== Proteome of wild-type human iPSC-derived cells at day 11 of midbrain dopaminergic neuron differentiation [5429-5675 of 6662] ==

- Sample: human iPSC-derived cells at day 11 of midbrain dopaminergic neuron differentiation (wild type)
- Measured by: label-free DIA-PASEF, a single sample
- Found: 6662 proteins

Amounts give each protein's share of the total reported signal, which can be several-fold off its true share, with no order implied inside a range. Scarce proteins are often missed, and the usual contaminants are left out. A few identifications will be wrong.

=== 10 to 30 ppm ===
- ABRAXAS1 – BRCA1-A complex subunit Abraxas 1
- ACAD10 – Acyl-CoA dehydrogenase family member 10
- ACSF3 – Malonate--CoA ligase ACSF3, mitochondrial
- ACTR8 – Actin-related protein 8
- ADNP2 – Activity-dependent neuroprotector homeobox protein 2
- AFF4 – AF4/FMR2 family member 4
- ANAPC10 – Anaphase-promoting complex subunit 10
- ANKLE2 – Ankyrin repeat and LEM domain-containing protein 2
- ARHGAP24 – Rho GTPase-activating protein 24
- ARL6 – ADP-ribosylation factor-like protein 6
- ASCC2 – Activating signal cointegrator 1 complex subunit 2
- ATP9A – Probable phospholipid-transporting ATPase IIA
- BEND5 – BEN domain-containing protein 5
- BLM – RecQ-like DNA helicase BLM
- BMERB1 – bMERB domain-containing protein 1
- BOLA1 – BolA-like protein 1
- BRAF – Serine/threonine-protein kinase B-raf
- C3orf38 – Uncharacterized protein C3orf38
- C8orf82 – UPF0598 protein C8orf82
- CBLL1 – E3 ubiquitin-protein ligase Hakai
- CBX8 – Chromobox protein homolog 8
- CCDC71L – Coiled-coil domain-containing protein 71L
- CCNYL1 – Cyclin-Y-like protein 1
- CDK12 – Cyclin-dependent kinase 12
- CDK8 – Cyclin-dependent kinase 8
- CEP350 – Centrosome-associated protein 350
- CHCHD5 – Coiled-coil-helix-coiled-coil-helix domain-containing protein 5
- CHN1 – N-chimaerin
- CHST14 – Carbohydrate sulfotransferase 14
- CIB1 – Calcium and integrin-binding protein 1
- CLK3 – Dual specificity protein kinase CLK3
- COA7 – Cytochrome c oxidase assembly factor 7
- CPQ – Carboxypeptidase Q
- CRACD – Capping protein-inhibiting regulator of actin dynamics
- CSNK1E – Casein kinase I isoform epsilon
- CTNNAL1 – Alpha-catulin
- DCAF6 – DDB1- and CUL4-associated factor 6
- DCAF8 – DDB1- and CUL4-associated factor 8
- DCLK2 – Serine/threonine-protein kinase DCLK2
- DCX – Neuronal migration protein doublecortin
- DHRSX – Polyprenol dehydrogenase
- DHX32 – Putative pre-mRNA-splicing factor ATP-dependent RNA helicase DHX32
- DNAJC16 – DnaJ homolog subfamily C member 16
- DPH1 – 2-(3-amino-3-carboxypropyl)histidine synthase subunit 1
- DPY19L4 – Probable C-mannosyltransferase DPY19L4
- DPY30 – Protein dpy-30 homolog
- DTX3 – Probable E3 ubiquitin-protein ligase DTX3
- DYNLT2B – Dynein light chain Tctex-type protein 2B
- ELF2 – ETS-related transcription factor Elf-2
- EPHA7 – Ephrin type-A receptor 7
- ESS2 – Splicing factor ESS-2 homolog
- EXTL2 – Exostosin-like 2
- FAM91A1 – Protein FAM91A1
- FGF17 – Fibroblast growth factor 17
- FIGNL1 – Fidgetin-like protein 1
- FKBPL – FK506-binding protein-like
- FOLR1 – Folate receptor alpha
- FPGS – Folylpolyglutamate synthase, mitochondrial
- GALK2 – N-acetylgalactosamine kinase
- GATB – Glutamyl-tRNA(Gln) amidotransferase subunit B, mitochondrial
- GLA – Alpha-galactosidase A
- GLE1 – mRNA export factor GLE1
- GOLPH3L – Golgi phosphoprotein 3-like
- GPN2 – GPN-loop GTPase 2
- GPR143 – G-protein coupled receptor 143
- GTPBP8 – GTP-binding protein 8
- HAX1 – HCLS1-associated protein X-1
- HECTD3 – E3 ubiquitin-protein ligase HECTD3
- HEMK2 – Methyltransferase HEMK2
- HIC2 – Hypermethylated in cancer 2 protein
- HMGN5 – High mobility group nucleosome-binding domain-containing protein 5
- ICA1 – Islet cell autoantigen 1
- IFT80 – Intraflagellar transport protein 80 homolog
- IKBKB – Inhibitor of nuclear factor kappa-B kinase subunit beta
- INTS5 – Integrator complex subunit 5
- INTS8 – Integrator complex subunit 8
- IQCB1 – IQ calmodulin-binding motif-containing protein 1
- IRS1 – Insulin receptor substrate 1
- ITGA1 – Integrin alpha-1
- ITPA – Inosine triphosphate pyrophosphatase
- JMJD6 – Bifunctional arginine demethylase and lysyl-hydroxylase JMJD6
- KCTD10 – BTB/POZ domain-containing adapter for CUL3-mediated RhoA degradation protein 3
- KDM1B – Lysine-specific histone demethylase 2
- KEAP1 – Kelch-like ECH-associated protein 1
- KIAA1191 – Putative monooxygenase p33MONOX
- KIF14 – Kinesin-like protein KIF14
- KLHDC8B – Kelch domain-containing protein 8B
- KLHL12 – Kelch-like protein 12
- KLHL5 – Kelch-like protein 5
- KMT2B – Histone-lysine N-methyltransferase 2B
- KMT2D – Histone-lysine N-methyltransferase 2D
- KTI12 – Protein KTI12 homolog
- LMO3 – LIM domain only protein 3
- LTBP4 – Latent-transforming growth factor beta-binding protein 4
- MAB21L2 – Protein mab-21-like 2
- MAN2C1 – Alpha-mannosidase 2C1
- MAOB – Amine oxidase [flavin-containing] B
- MAPRE3 – Microtubule-associated protein RP/EB family member 3
- MED28 – Mediator of RNA polymerase II transcription subunit 28
- MEST – Mesoderm-specific transcript homolog protein
- METTL5 – rRNA N(6)-adenosine-methyltransferase METTL5
- MGME1 – Mitochondrial genome maintenance exonuclease 1
- MGRN1 – E3 ubiquitin-protein ligase MGRN1
- MKRN2 – E3 ubiquitin-protein ligase makorin-2
- MMRN1 – Multimerin-1
- MPZL1 – Myelin protein zero-like protein 1
- MRPL2 – Large ribosomal subunit protein uL2m
- MRPL3 – Large ribosomal subunit protein uL3m
- MRPL32 – Large ribosomal subunit protein bL32m
- MRPL38 – Large ribosomal subunit protein mL38
- MRPS24 – Small ribosomal subunit protein uS3m
- MRTFA – Myocardin-related transcription factor A
- MTMR9 – Myotubularin-related protein 9
- MXRA5 – Matrix-remodeling-associated protein 5
- NAA16 – N-alpha-acetyltransferase 16, NatA auxiliary subunit
- NANP – N-acylneuraminate-9-phosphatase
- NCAPD3 – Condensin-2 complex subunit D3
- NCAPG2 – Condensin-2 complex subunit G2
- NCAPH2 – Condensin-2 complex subunit H2
- NCOA3 – Nuclear receptor coactivator 3
- NEK7 – Serine/threonine-protein kinase Nek7
- NIPSNAP3A – Protein NipSnap homolog 3A
- NKIRAS1 – NF-kappa-B inhibitor-interacting Ras-like protein 1
- NOTCH1 – Neurogenic locus notch homolog protein 1
- NR2C2 – Nuclear receptor subfamily 2 group C member 2
- NSMAF – Protein FAN
- NTN1 – Netrin-1
- NUDT15 – Nucleotide triphosphate diphosphatase NUDT15
- OTUD7B – OTU domain-containing protein 7B
- PARG – Poly(ADP-ribose) glycohydrolase
- PDHX – Pyruvate dehydrogenase protein X component, mitochondrial
- PHF20L1 – PHD finger protein 20-like protein 1
- PIAS1 – E3 SUMO-protein ligase PIAS1
- PIK3C2B – Phosphatidylinositol 4-phosphate 3-kinase C2 domain-containing subunit beta
- PISD – Phosphatidylserine decarboxylase proenzyme, mitochondrial
- PITPNM1 – Membrane-associated phosphatidylinositol transfer protein 1
- PLCG2 – 1-phosphatidylinositol 4,5-bisphosphate phosphodiesterase gamma-2
- PLEKHA1 – Pleckstrin homology domain-containing family A member 1
- PLEKHF2 – Pleckstrin homology domain-containing family F member 2
- POGK – Pogo transposable element with KRAB domain
- POLR2J/POLR2J3 – DNA-directed RNA polymerase II subunit RPB11-a
- POMK – Protein O-mannose kinase
- POP7 – Ribonuclease P protein subunit p20
- PPM1H – Protein phosphatase 1H
- PRIM1 – DNA primase small subunit
- PRKAB2 – 5'-AMP-activated protein kinase subunit beta-2
- PTGIS – Prostacyclin synthase
- PTGR3 – Prostaglandin reductase 3
- PTS – 6-pyruvoyl tetrahydrobiopterin synthase
- R3HCC1L – Coiled-coil domain-containing protein R3HCC1L
- RAB11FIP2 – Rab11 family-interacting protein 2
- RAB36 – Ras-related protein Rab-36
- RAB3C – Ras-related protein Rab-3C
- RABEP2 – Rab GTPase-binding effector protein 2
- RABGAP1L – Rab GTPase-activating protein 1-like
- RANGRF – Ran guanine nucleotide release factor
- RFX1 – MHC class II regulatory factor RFX1
- RNASEH2B – Ribonuclease H2 subunit B
- ROR1 – Inactive tyrosine-protein kinase transmembrane receptor ROR1
- RPP40 – Ribonuclease P protein subunit p40
- RPS6KA4 – Ribosomal protein S6 kinase alpha-4
- RPUSD2 – Pseudouridylate synthase RPUSD2
- RTF2 – Replication termination factor 2
- RTKN – Rhotekin
- SAAL1 – Protein SAAL1
- SALL1 – Sal-like protein 1
- SCAI – Protein SCAI
- SCRN3 – Secernin-3
- SCUBE3 – Signal peptide, CUB and EGF-like domain-containing protein 3
- SDR39U1 – Epimerase family protein SDR39U1
- SEL1L – Protein sel-1 homolog 1
- SEMA3C – Semaphorin-3C
- SFN – 14-3-3 protein sigma
- SGSH – N-sulphoglucosamine sulphohydrolase
- SGTB – Small glutamine-rich tetratricopeptide repeat-containing protein beta
- SIPA1L2 – Signal-induced proliferation-associated 1-like protein 2
- SKP2 – S-phase kinase-associated protein 2
- SLC12A6/SLC12A4 – Solute carrier family 12 member 6
- SLC25A15 – Mitochondrial ornithine transporter 1
- SLC27A1 – Long-chain fatty acid transport protein 1
- SMARCAL1 – SWI/SNF-related matrix-associated actin-dependent regulator of chromatin subfamily A-like protein 1
- SMPD1 – Sphingomyelin phosphodiesterase
- SNAPC3 – snRNA-activating protein complex subunit 3
- SNX33 – Sorting nexin-33
- SPEN – Msx2-interacting protein
- SPICE1 – Spindle and centriole-associated protein 1
- SPOCK1 – Testican-1
- STK38L – Serine/threonine-protein kinase 38-like
- STX10 – Syntaxin-10
- TAB3 – TGF-beta-activated kinase 1 and MAP3K7-binding protein 3
- TADA2B – Transcriptional adapter 2-beta
- TAF4 – Transcription initiation factor TFIID subunit 4
- TBRG4 – FAST kinase domain-containing protein 4
- TECPR2 – Tectonin beta-propeller repeat-containing protein 2
- THBS4 – Thrombospondin-4
- TIMM10 – Mitochondrial import inner membrane translocase subunit Tim10
- TIMM17B – Mitochondrial import inner membrane translocase subunit Tim17-B
- TJAP1 – Tight junction-associated protein 1
- TMEM131 – Transmembrane protein 131
- TMEM132A – Transmembrane protein 132A
- TMEM161B – Transmembrane protein 161B
- TNFRSF10B – Tumor necrosis factor receptor superfamily member 10B
- TOE1 – Target of EGR1 protein 1
- TOP3B – DNA topoisomerase 3-beta-1
- TOPBP1 – DNA topoisomerase 2-binding protein 1
- TOR1B – Torsin-1B
- TPRG1L – Tumor protein p63-regulated gene 1-like protein
- TRAPPC10 – Trafficking protein particle complex subunit 10
- TRAPPC2/TRAPPC2B – Trafficking protein particle complex subunit 2
- TSEN54 – tRNA-splicing endonuclease subunit Sen54
- TTC13 – Tetratricopeptide repeat protein 13
- TTC3 – E3 ubiquitin-protein ligase TTC3
- TTL – Tubulin--tyrosine ligase
- TUSC2 – Tumor suppressor candidate 2
- TXLNG – Gamma-taxilin
- TYRO3 – Tyrosine-protein kinase receptor TYRO3
- TYW3 – tRNA wybutosine-synthesizing protein 3 homolog
- UAP1L1 – UDP-N-acetylhexosamine pyrophosphorylase-like protein 1
- UBXN4 – UBX domain-containing protein 4
- UIMC1 – BRCA1-A complex subunit RAP80
- UQCC1 – Ubiquinol-cytochrome c reductase complex assembly factor 1
- UTP3 – Something about silencing protein 10
- VANGL1 – Vang-like protein 1
- VEZT – Vezatin
- VPS37B – Vacuolar protein sorting-associated protein 37B
- WDR13 – WD repeat-containing protein 13
- WDR25 – WD repeat-containing protein 25
- WDR44 – WD repeat-containing protein 44
- WDTC1 – WD and tetratricopeptide repeats protein 1
- WIPF2 – WAS/WASL-interacting protein family member 2
- XRCC4 – DNA repair protein XRCC4
- YTHDC2 – 3'-5' RNA helicase YTHDC2
- YTHDF1 – YTH domain-containing family protein 1
- ZBED5 – Zinc finger BED domain-containing protein 5
- ZBTB34 – Zinc finger and BTB domain-containing protein 34
- ZBTB9 – Zinc finger and BTB domain-containing protein 9
- ZEB2 – Zinc finger E-box-binding homeobox 2
- ZFC3H1 – Zinc finger C3H1 domain-containing protein
- ZFP91 – E3 ubiquitin-protein ligase ZFP91
- ZFTRAF1 – Zinc finger TRAF-type-containing protein 1
- ZNF131 – Zinc finger protein 131
- ZNF189 – Zinc finger protein 189
- ZNF280C – Zinc finger protein 280C
- ZNF451 – E3 SUMO-protein ligase ZNF451
- ZNF592 – Zinc finger protein 592
- ZNF687 – Zinc finger protein 687
- ZNF740 – Zinc finger protein 740